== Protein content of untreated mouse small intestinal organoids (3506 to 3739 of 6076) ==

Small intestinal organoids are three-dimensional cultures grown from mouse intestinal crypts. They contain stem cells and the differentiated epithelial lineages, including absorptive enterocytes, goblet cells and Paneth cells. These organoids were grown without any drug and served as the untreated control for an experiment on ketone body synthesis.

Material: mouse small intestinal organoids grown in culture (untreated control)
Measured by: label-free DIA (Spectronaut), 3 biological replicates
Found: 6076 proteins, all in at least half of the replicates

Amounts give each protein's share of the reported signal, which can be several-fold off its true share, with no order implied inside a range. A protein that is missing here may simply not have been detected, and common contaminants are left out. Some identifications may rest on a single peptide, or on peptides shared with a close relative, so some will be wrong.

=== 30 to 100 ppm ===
symbol	description
Ace	Angiotensin-converting enzyme
Acnat1	Acyl-coenzyme A amino acid N-acyltransferase 1
Acot9	Acyl-coenzyme A thioesterase 9, mitochondrial
Acy3	N-acyl-aromatic-L-amino acid amidohydrolase (carboxylate-forming)
Adprh	ADP-ribosylhydrolase ARH1
Agfg1	Arf-GAP domain and FG repeat-containing protein 1
Agmo	Alkylglycerol monooxygenase
Ago2	Protein argonaute-2
Akt2	RAC-beta serine/threonine-protein kinase
Alg9	Alpha-1,2-mannosyltransferase ALG9
Ankrd28	Serine/threonine-protein phosphatase 6 regulatory ankyrin repeat subunit A
Ap4m1	AP-4 complex subunit mu-1
Araf	Serine/threonine-protein kinase A-Raf
Arfgap1	ADP-ribosylation factor GTPase-activating protein 1
Ascc3	Activating signal cointegrator 1 complex subunit 3
Atp6v0a1	V-type proton ATPase 116 kDa subunit a 1
Atxn10	Ataxin-10
Aurkb	Aurora kinase B
Avl9	Late secretory pathway protein AVL9 homolog
Bag2	BAG family molecular chaperone regulator 2
Bag5	BAG family molecular chaperone regulator 5
Bcl2l13	Bcl-2-like protein 13
Bcs1l	Mitochondrial chaperone BCS1
Bin1	Myc box-dependent-interacting protein 1
Ccdc124	Coiled-coil domain-containing protein 124
Ccdc134	Coiled-coil domain-containing protein 134
Ccdc51	Mitochondrial potassium channel
Ccdc9	Coiled-coil domain-containing protein 9
Cdhr5	Cadherin-related family member 5
Cdx2	Homeobox protein CDX-2
Cebpzos	Protein CEBPZOS
Ckap4	Cytoskeleton-associated protein 4
Clrn3	Clarin-3
Cog7	Conserved oligomeric Golgi complex subunit 7
Commd9	COMM domain-containing protein 9
Csnk1g3	Casein kinase I isoform gamma-3
Cst3	Cystatin-C
Ctcf	Transcriptional repressor CTCF
Ctu2	Cytoplasmic tRNA 2-thiolation protein 2
Cul4a	Cullin-4A
Dctn4	Dynactin subunit 4
Derl2	Derlin-2
Dmac1	Distal membrane-arm assembly complex protein 1
Dmac2l	ATP synthase subunit s, mitochondrial
Dnaaf5	Dynein axonemal assembly factor 5
Dnajc17	DnaJ homolog subfamily C member 17
Dph1	2-(3-amino-3-carboxypropyl)histidine synthase subunit 1
Dph2	2-(3-amino-3-carboxypropyl)histidine synthase subunit 2
Dqx1	ATP-dependent RNA helicase homolog DQX1
Ecsit	Evolutionarily conserved signaling intermediate in Toll pathway, mitochondrial
Edc3	Enhancer of mRNA-decapping protein 3
Emc10	ER membrane protein complex subunit 10
Enpp4	Bis(5'-adenosyl)-triphosphatase enpp4
Epn1	Epsin-1
Erfe	Erythroferrone
Exoc2	Exocyst complex component 2
Exoc8	Exocyst complex component 8
Fads3	Fatty acid desaturase 3
Fntb	Protein farnesyltransferase subunit beta
Fut8	Alpha-(1,6)-fucosyltransferase
Gatc	Glutamyl-tRNA(Gln) amidotransferase subunit C, mitochondrial
Git1	ARF GTPase-activating protein GIT1
Gopc	Golgi-associated PDZ and coiled-coil motif-containing protein
Gpkow	G-patch domain and KOW motifs-containing protein
Gpr39	G-protein coupled receptor 39
Grn	Progranulin
Guk1	Guanylate kinase
Heatr6	HEAT repeat-containing protein 6
Hgh1	Protein HGH1 homolog
Hid1	Protein HID1
Hmg20a	High mobility group protein 20A
Hsd17b7	3-keto-steroid reductase/17-beta-hydroxysteroid dehydrogenase 7
Iba57	Iron-sulfur cluster assembly factor IBA57, mitochondrial
Ilkap	Integrin-linked kinase-associated serine/threonine phosphatase 2C
Ints14	Integrator complex subunit 14
Ints4	Integrator complex subunit 4
Ints7	Integrator complex subunit 7
Ints8	Integrator complex subunit 8
Iqank1	IQ motif and ankyrin repeat domain-containing protein 1
Jmjd6	Bifunctional arginine demethylase and lysyl-hydroxylase JMJD6
Kat7	Histone acetyltransferase KAT7
Kiaa1671	Uncharacterized protein KIAA1671
Lactb	Serine beta-lactamase-like protein LACTB, mitochondrial
Lemd3	Inner nuclear membrane protein Man1
Lmf2	Lipase maturation factor 2
Lrrc1	Leucine-rich repeat-containing protein 1
Lsg1	Large subunit GTPase 1 homolog
Luzp1	Leucine zipper protein 1
Lyn	Tyrosine-protein kinase Lyn
Macrod1	ADP-ribose glycohydrolase MACROD1
Man1b1	Endoplasmic reticulum mannosyl-oligosaccharide 1,2-alpha-mannosidase
Map1lc3b	Microtubule-associated protein 1 light chain 3 beta
Map3k7	Mitogen-activated protein kinase kinase kinase 7
Max	Protein max
Mcat	Malonyl-CoA-acyl carrier protein transacylase, mitochondrial
Med14	Mediator of RNA polymerase II transcription subunit 14
Med16	Mediator of RNA polymerase II transcription subunit 16
Mettl15	12S rRNA N(4)-cytidine methyltransferase METTL15
Mettl16	RNA N(6)-adenosine-methyltransferase METTL16
Mettl17	Ribosome assembly protein METTL17, mitochondrial
Mfap1	Microfibrillar-associated protein 1
Mphosph10	U3 small nucleolar ribonucleoprotein protein MPP10
Mta1	Metastasis-associated protein MTA1
Mtfp1	Mitochondrial fission process protein 1
Mtg1	Mitochondrial ribosome-associated GTPase 1
Mtres1	Mitochondrial transcription rescue factor 1
Mylk	Myosin light chain kinase, smooth muscle
Nacc1	Nucleus accumbens-associated protein 1
Nags	N-acetylglutamate synthase, mitochondrial
Ncapg2	Condensin-2 complex subunit G2
Nck1	SH2/SH3 adapter protein Nck1
Ndufaf4	NADH dehydrogenase [ubiquinone] 1 alpha subcomplex assembly factor 4
Nfya	Nuclear transcription factor Y subunit alpha
Nlrc4	NLR family CARD domain-containing protein 4
Nol6	Nucleolar protein 6
Nsa2	Ribosome biogenesis protein NSA2 homolog
Nucks1	Nuclear ubiquitous casein and cyclin-dependent kinase substrate 1
Nup37	Nucleoporin Nup37
Orai1	Calcium release-activated calcium channel protein 1
Otud6b	Deubiquitinase OTUD6B
Pard3	Partitioning defective 3 homolog
Patl1	Protein PAT1 homolog 1
Pawr	PRKC apoptosis WT1 regulator protein
Pcid2	PCI domain-containing protein 2
Pds5b	Sister chromatid cohesion protein PDS5 homolog B
Pdss1	All trans-polyprenyl-diphosphate synthase PDSS1
Pigu	GPI-anchor transamidase component PIGU
Pkn1	Serine/threonine-protein kinase N1
Pml	Protein PML
Poglut1	Protein O-glucosyltransferase 1
Pold3	DNA polymerase delta subunit 3
Polr2j	DNA-directed RNA polymerase II subunit RPB11
Polrmt	DNA-directed RNA polymerase, mitochondrial
Ppil2	RING-type E3 ubiquitin-protein ligase PPIL2
Ppp1r8	Nuclear inhibitor of protein phosphatase 1
Ppp2r1b	Serine/threonine-protein phosphatase 2A 65 kDa regulatory subunit A beta isoform
Ppp6c	Serine/threonine-protein phosphatase 6 catalytic subunit
Prkacb	cAMP-dependent protein kinase catalytic subunit beta
Prps1	Ribose-phosphate pyrophosphokinase 1
Pwp2	Periodic tryptophan protein 2 homolog
Rab27b	Ras-related protein Rab-27B
Rab3d	Ras-related protein Rab-3D
Rab3gap2	Rab3 GTPase-activating protein non-catalytic subunit
Rabgef1	Rab5 GDP/GTP exchange factor
Rce1	CAAX prenyl protease 2
Rdh13	Retinol dehydrogenase 13
Reg3g	Regenerating islet-derived protein 3-gamma
Rgcc	Regulator of cell cycle RGCC
Rheb	GTP-binding protein Rheb
Rif1	Telomere-associated protein RIF1
Rps19bp1	Active regulator of SIRT1
Rrm2	Ribonucleoside-diphosphate reductase subunit M2
Rsrc1	Serine/Arginine-related protein 53
Rtf2	Replication termination factor 2
Scd2	Stearoyl-CoA desaturase 2
Scoc	Short coiled-coil protein
Scyl1	N-terminal kinase-like protein
Sdf2l1	Stromal cell-derived factor 2-like protein 1
Slc25a17	Peroxisomal membrane protein PMP34
Slc25a51	Mitochondrial nicotinamide adenine dinucleotide transporter SLC25A51
Slc38a2	Sodium-coupled neutral amino acid symporter 2
Slc39a11	Zinc transporter ZIP11
Slc6a6	Sodium- and chloride-dependent taurine transporter
Snx27	Sorting nexin-27
Soat2	Sterol O-acyltransferase 2
St14	Suppressor of tumorigenicity 14 protein homolog
Stam2	Signal transducing adapter molecule 2
Steap3	Metalloreductase STEAP3
Stx8	Syntaxin-8
Sult1c2	Sulfotransferase 1C2
Tbce	Tubulin-specific chaperone E
Tcf7l2	Transcription factor 7-like 2
Tfip11	Tuftelin-interacting protein 11
Thoc5	THO complex subunit 5 homolog
Thoc7	THO complex subunit 7 homolog
Tia1	Cytotoxic granule associated RNA binding protein TIA1
Timm10b	Mitochondrial import inner membrane translocase subunit Tim10 B
Tma16	Translation machinery-associated protein 16
Tmem65	Transmembrane protein 65
Tox4	TOX high mobility group box family member 4
Trappc2l	Trafficking protein particle complex subunit 2-like protein
Tut1	Speckle targeted PIP5K1A-regulated poly(A) polymerase
Ube2g1	Ubiquitin-conjugating enzyme E2 G1
Ube2h	Ubiquitin-conjugating enzyme E2 H
Ube2v2	Ubiquitin-conjugating enzyme E2 variant 2
Ube4b	Ubiquitin conjugation factor E4 B
Usp19	Ubiquitin carboxyl-terminal hydrolase 19
Vamp8	Vesicle-associated membrane protein 8
Vps11	Vacuolar protein sorting-associated protein 11 homolog
Vps35l	VPS35 endosomal protein-sorting factor-like
Wdr26	WD repeat-containing protein 26
Wdr33	pre-mRNA 3' end processing protein WDR33
Wdr46	WD repeat-containing protein 46
Wdr6	tRNA (34-2'-O)-methyltransferase regulator WDR6
Xrn1	5'-3' exoribonuclease 1
Yipf4	Protein YIPF4

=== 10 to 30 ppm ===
symbol	name
Aasdhppt	L-aminoadipate-semialdehyde dehydrogenase-phosphopantetheinyl transferase
Adcy6	Adenylate cyclase type 6
Agps	Alkyldihydroxyacetonephosphate synthase, peroxisomal
Bap1	Ubiquitin carboxyl-terminal hydrolase BAP1
Bin3	Bridging integrator 3
Camlg	Guided entry of tail-anchored proteins factor CAMLG
Clasp1	CLIP-associating protein 1
Clk3	Dual specificity protein kinase CLK3
Ddx10	Probable ATP-dependent RNA helicase DDX10
Defa2	Alpha-defensin 2
Dus3l	tRNA-dihydrouridine(47) synthase [NAD(P)(+)]-like
Fdft1	Squalene synthase
Fdx2	Ferredoxin-2, mitochondrial
Fhit	Bis(5'-adenosyl)-triphosphatase
FRRS1	Ferric-chelate reductase 1
Glod5	Glyoxalase domain-containing protein 5
Guca2a	Guanylin
Jmjd8	JmjC domain-containing protein 8
Kifc1	Kinesin-like protein KIFC1
Ldlrap1	Low density lipoprotein receptor adapter protein 1
Mboat7	Membrane-bound acylglycerophosphatidylinositol O-acyltransferase MBOAT7
Mettl2	tRNA N(3)-cytidine methyltransferase METTL2
Mrpl54	Large ribosomal subunit protein mL54
Ntmt1	N-terminal Xaa-Pro-Lys N-methyltransferase 1
Oxnad1	Oxidoreductase NAD-binding domain-containing protein 1
Pggt1b	Geranylgeranyl transferase type-1 subunit beta
Phax	Phosphorylated adapter RNA export protein
Plpp6	Polyisoprenoid diphosphate/phosphate phosphohydrolase PLPP6
Ptk7	Inactive tyrosine-protein kinase 7
Qrich1	Transcriptional regulator QRICH1
Rpp14	Ribonuclease P protein subunit p14
Slc35b1	Solute carrier family 35 member B1
Slx9	Ribosome biogenesis protein SLX9 homolog
Snrnp27	U4/U6.U5 small nuclear ribonucleoprotein 27 kDa protein
Tdg	G/T mismatch-specific thymine DNA glycosylase
Uqcc3	Ubiquinol-cytochrome-c reductase complex assembly factor 3
Uros	Uroporphyrinogen-III synthase
Zc3h4	Zinc finger CCCH domain-containing protein 4